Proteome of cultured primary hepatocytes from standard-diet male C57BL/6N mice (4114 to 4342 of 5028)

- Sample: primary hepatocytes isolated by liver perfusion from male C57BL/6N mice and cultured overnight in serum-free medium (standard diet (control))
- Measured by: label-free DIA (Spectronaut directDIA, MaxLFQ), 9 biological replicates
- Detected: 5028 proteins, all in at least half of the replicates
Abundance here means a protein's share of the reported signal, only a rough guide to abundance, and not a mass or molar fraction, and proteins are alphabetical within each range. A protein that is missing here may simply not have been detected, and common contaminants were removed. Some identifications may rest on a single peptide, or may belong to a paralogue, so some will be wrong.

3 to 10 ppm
- Abca1 – Phospholipid-transporting ATPase ABCA1
- Abhd15 – Protein ABHD15
- Ada – Adenosine deaminase
- Adck1 – AarF domain-containing protein kinase 1
- Akap12 – A-kinase anchor protein 12
- Alg3 – Dol-P-Man:Man(5)GlcNAc(2)-PP-Dol alpha-1,3-mannosyltransferase
- Anks1a – Ankyrin repeat and SAM domain-containing protein 1A
- Arhgef40 – Rho guanine nucleotide exchange factor 40
- Atp6v0a2 – V-type proton ATPase 116 kDa subunit a 2
- B3GNT2 – N-acetyllactosaminide beta-1,3-N-acetylglucosaminyltransferase 2
- Bicd2 – Protein bicaudal D homolog 2
- Bloc1s4 – Biogenesis of lysosome-related organelles complex 1 subunit 4
- Bmp2k – BMP-2-inducible protein kinase
- Bnip3l – BCL2/adenovirus E1B 19 kDa protein-interacting protein 3-like
- C9 – Complement component C9
- Cc2d1b – Coiled-coil and C2 domain-containing protein 1B
- Ccdc50 – Coiled-coil domain-containing protein 50
- Ccdc6 – Coiled-coil domain-containing protein 6
- Ccny – Cyclin-Y
- Ccz1 – Vacuolar fusion protein CCZ1 homolog
- Chchd6 – MICOS complex subunit Mic25
- Chmp6 – Charged multivesicular body protein 6
- Cirbp – Cold-inducible RNA-binding protein
- Ckb – Creatine kinase B-type
- Cln3 – Battenin
- Cln8 – Protein CLN8
- Cnp – 2',3'-cyclic-nucleotide 3'-phosphodiesterase
- Cog4 – Conserved oligomeric Golgi complex subunit 4
- Cog8 – Conserved oligomeric Golgi complex subunit 8
- Copz2 – Coatomer subunit zeta-2
- Coq10a – Coenzyme Q-binding protein COQ10 homolog B, mitochondrial
- Cradd – Death domain-containing protein CRADD
- Crp – C-reactive protein
- Crygn – Gamma-crystallin N
- Ctbs – Di-N-acetylchitobiase
- Cwc22 – Pre-mRNA-splicing factor CWC22 homolog
- Cyb5d2 – Neuferricin
- Cyp26a1 – Cytochrome P450 26A1
- Cyp2j6 – Cytochrome P450 2J6
- Dapk2 – Death-associated protein kinase 2
- Dcun1d5 – DCN1-like protein 5
- Ddx23 – Probable ATP-dependent RNA helicase DDX23
- Dennd5b – DENN domain-containing protein 5B
- Dhrsx – Polyprenol dehydrogenase
- Dhx38 – Pre-mRNA-splicing factor ATP-dependent RNA helicase PRP16
- Diaph2 – Protein diaphanous homolog 2
- Dnajc25 – DnaJ homolog subfamily C member 25
- Dnajc5 – DnaJ homolog subfamily C member 5
- Dut – Deoxyuridine 5'-triphosphate nucleotidohydrolase
- Dxo – Decapping and exoribonuclease protein
- Dym – Dymeclin
- Ece1 – Endothelin-converting enzyme 1
- Eef2kmt – Protein-lysine N-methyltransferase EEF2KMT
- Epb41l2 – Band 4.1-like protein 2
- Exoc7 – Exocyst complex component 7
- Exoc8 – Exocyst complex component 8
- F12 – Coagulation factor XII
- F9 – Coagulation factor IX
- Fam241b – Protein FAM241B
- Fbxo21 – F-box only protein 21
- Fermt3 – Fermitin family homolog 3
- Fmr1 – Fragile X messenger ribonucleoprotein 1
- FRRS1 – Ferric-chelate reductase 1
- Ganc – Glucosidase, alpha; neutral C
- Gatb – Glutamyl-tRNA(Gln) amidotransferase subunit B, mitochondrial
- Gcc1 – GRIP and coiled-coil domain-containing protein 1
- Ggh – Gamma-glutamyl hydrolase
- Gipc1 – PDZ domain-containing protein GIPC1
- Gjb1 – Gap junction beta-1 protein
- Gkap1 – G kinase-anchoring protein 1
- Glce – D-glucuronyl C5-epimerase
- Glmp – Glycosylated lysosomal membrane protein
- Gorasp1 – Golgi reassembly-stacking protein 1
- Hdac6 – Protein deacetylase HDAC6
- Hook2 – Protein Hook homolog 2
- Hs2st1 – Heparan sulfate 2-O-sulfotransferase 1
- Ifitm2 – Interferon-induced transmembrane protein 2
- Ilrun – Protein ILRUN
- Inpp5b – Type II inositol 1,4,5-trisphosphate 5-phosphatase
- Ints9 – Integrator complex subunit 9
- Ipo8 – Importin-8
- Irak3 – Interleukin-1 receptor-associated kinase 3
- Isg20 – Interferon-stimulated gene 20 kDa protein
- Itch – E3 ubiquitin-protein ligase Itchy
- Itih1 – Inter-alpha-trypsin inhibitor heavy chain H1
- Iws1 – Protein IWS1 homolog
- Klhl25 – Kelch-like protein 25
- Kras – GTPase KRas
- Lage3 – EKC/KEOPS complex subunit Lage3
- Lcat – Phosphatidylcholine-sterol acyltransferase
- Lemd3 – Inner nuclear membrane protein Man1
- Lgalsl – Galectin-related protein
- Lmnb1 – Lamin-B1
- Lsm14a – Protein LSM14 homolog A
- Ltv1 – Protein LTV1 homolog
- Ly6d – Lymphocyte antigen 6D
- Map3k20 – Mitogen-activated protein kinase kinase kinase 20
- Map4k4 – Mitogen-activated protein kinase kinase kinase kinase 4
- Mark2 – Serine/threonine-protein kinase MARK2
- Mars2 – Methionine--tRNA ligase, mitochondrial
- Mboat7 – Membrane-bound acylglycerophosphatidylinositol O-acyltransferase MBOAT7
- Mcrip2 – MAPK regulated corepressor interacting protein 2
- Meak7 – MTOR-associated protein MEAK7
- Mff – Mitochondrial fission factor
- Mib1 – E3 ubiquitin-protein ligase MIB1
- Mre11 – Double-strand break repair protein MRE11
- Mroh1 – Maestro heat-like repeat-containing protein family member 1
- Mrpl30 – Large ribosomal subunit protein uL30m
- Mrpl54 – Large ribosomal subunit protein mL54
- Mtmr1 – Phosphatidylinositol-3-phosphate phosphatase MTMR1
- Mtmr9 – Myotubularin-related protein 9
- Myh14 – Myosin-14
- Naa16 – N-alpha-acetyltransferase 16, NatA auxiliary subunit
- Naa30 – N-alpha-acetyltransferase 30
- Naa35 – N-alpha-acetyltransferase 35, NatC auxiliary subunit
- Ncdn – Neurochondrin
- Ndufaf5 – Arginine-hydroxylase NDUFAF5, mitochondrial
- Nhp2 – H/ACA ribonucleoprotein complex subunit 2
- Nhsl3 – NHS-like protein 3
- Nkiras2 – NF-kappa-B inhibitor-interacting Ras-like protein 2
- Npl – N-acetylneuraminate lyase
- Nrbp2 – Nuclear receptor-binding protein 2
- Nudcd3 – NudC domain-containing protein 3
- Nudt13 – NAD(P)H pyrophosphatase NUDT13, mitochondrial
- Nup62 – Nuclear pore glycoprotein p62
- Orc4 – Origin recognition complex subunit 4
- Osbpl2 – Oxysterol-binding protein-related protein 2
- Pdpk1 – 3-phosphoinositide-dependent protein kinase 1
- Pds5b – Sister chromatid cohesion protein PDS5 homolog B
- Pdzd11 – PDZ domain-containing protein 11
- Pelp1 – Proline-, glutamic acid- and leucine-rich protein 1
- Phf3 – PHD finger protein 3
- Phka1 – Phosphorylase b kinase regulatory subunit alpha, skeletal muscle isoform
- Pi4kb – Phosphatidylinositol 4-kinase beta
- Pik3c3 – Phosphatidylinositol 3-kinase catalytic subunit type 3
- Pik3cb – Phosphatidylinositol 4,5-bisphosphate 3-kinase catalytic subunit beta isoform
- Pld4 – 5'-3' exonuclease PLD4
- Plin5 – Perilipin-5
- Pml – Protein PML
- Poldip3 – Polymerase delta-interacting protein 3
- Ppfia1 – Ppfia1 protein
- Ppp1r14b – Protein phosphatase 1 regulatory subunit 14B
- Ppp1r8 – Nuclear inhibitor of protein phosphatase 1
- Ppp6r1 – Serine/threonine-protein phosphatase 6 regulatory subunit 1
- Prkca/Prkcb – Protein kinase C alpha type
- Prkci – Protein kinase C iota type
- Prmt3 – Protein arginine N-methyltransferase 3
- Psap – Prosaposin
- Ptgs1 – Prostaglandin G/H synthase 1
- Ptrhd1 – Putative peptidyl-tRNA hydrolase PTRHD1
- Rab12 – Ras-related protein Rab-12
- Rab24 – Ras-related protein Rab-24
- Rab30 – Ras-related protein Rab-30
- Rab33b – Ras-related protein Rab-33B
- Rab3ip – RAB3A interacting protein
- Rad21 – Double-strand-break repair protein rad21 homolog
- Rad50 – DNA repair protein RAD50
- Rasa1 – Ras GTPase-activating protein 1
- Rbm10 – RNA-binding protein 10
- Rbm27 – RNA-binding protein 27
- Rcn2 – Reticulocalbin-2
- Reps1 – RalBP1-associated Eps domain-containing protein 1
- Rffl – E3 ubiquitin-protein ligase rififylin
- Rint1 – RAD50-interacting protein 1
- Rmc1 – Regulator of MON1-CCZ1 complex
- Rnaseh2a – Ribonuclease H2 subunit A
- Rnaseh2b – Ribonuclease H2 subunit B
- Rnf25 – E3 ubiquitin-protein ligase RNF25
- Rnf31 – E3 ubiquitin-protein ligase RNF31
- RO60 – RNA-binding protein Ro60
- Rps6kb2 – Ribosomal protein S6 kinase beta-2
- Rrm1 – Ribonucleoside-diphosphate reductase large subunit
- Rrp12 – RRP12-like protein
- Rxra – Retinoic acid receptor RXR-alpha
- Saal1 – Protein SAAL1
- Sbf1 – Myotubularin-related protein 5
- Sdf4 – 45 kDa calcium-binding protein
- Selenos – Selenoprotein S
- Serpinh1 – Serpin H1
- Slc25a51 – Mitochondrial nicotinamide adenine dinucleotide transporter SLC25A51
- Slc30a5 – Proton-coupled zinc antiporter SLC30A5
- Slc38a2 – Sodium-coupled neutral amino acid symporter 2
- Smarce1 – SWI/SNF-related matrix-associated actin-dependent regulator of chromatin subfamily E member 1
- Snrpf – Small nuclear ribonucleoprotein F
- Spart – Spartin
- Specc1 – Cytospin-B
- Specc1l – Cytospin-A
- St3gal3 – CMP-N-acetylneuraminate-beta-1,4-galactoside alpha-2,3-sialyltransferase
- Stmn1 – Stathmin
- Sumf1 – Formylglycine-generating enzyme
- Sumf2 – Inactive C-alpha-formylglycine-generating enzyme 2
- Synj1 – Synaptojanin-1
- Szt2 – KICSTOR complex protein SZT2
- Tatdn1 – Deoxyribonuclease TATDN1
- Tbc1d13 – TBC1 domain family member 13
- Tfip11 – Tuftelin-interacting protein 11
- Thrsp – Thyroid hormone-inducible hepatic protein
- Tlcd2 – TLC domain-containing protein 2
- Tmem129 – E3 ubiquitin-protein ligase TM129
- Tmem263 – Transmembrane protein 263
- Tmem41b – Transmembrane protein 41B
- Tmem63b – Mechanosensitive cation channel TMEM63B
- Tmf1 – TATA element modulatory factor
- Tns3 – Tensin-3
- Toe1 – Target of EGR1 protein 1
- Trappc13 – Trafficking protein particle complex subunit 13
- Trip6 – Thyroid receptor-interacting protein 6
- Trmt1l – tRNA (guanine(27)-N(2))-dimethyltransferase
- Txnrd3 – Thioredoxin reductase 3
- Uba7 – Ubiquitin-like modifier-activating enzyme 7
- Ube2f – NEDD8-conjugating enzyme UBE2F
- Ubr5 – E3 ubiquitin-protein ligase UBR5
- Ubxn7 – UBX domain-containing protein 7
- Uck2 – Uridine-cytidine kinase 2
- Uevld – Ubiquitin-conjugating enzyme E2 variant 3
- Usp16 – Ubiquitin carboxyl-terminal hydrolase 16
- Usp3 – Ubiquitin carboxyl-terminal hydrolase 3
- Vipas39 – Spermatogenesis-defective protein 39 homolog
- Vps33a – Vacuolar protein sorting-associated protein 33A
- Vps37b – Vacuolar protein sorting-associated protein 37B
- Wbp11 – WW domain-binding protein 11
- Wdr37 – WD repeat-containing protein 37
- Wdr55 – WD repeat-containing protein 55
- Xiap – E3 ubiquitin-protein ligase XIAP
- Xpo4 – Exportin-4
- Xrn1 – 5'-3' exoribonuclease 1
- Zc3h11a – Zinc finger CCCH domain-containing protein 11A
- Zc3h18 – Zinc finger CCCH domain-containing protein 18
- Zfr – Zinc finger RNA-binding protein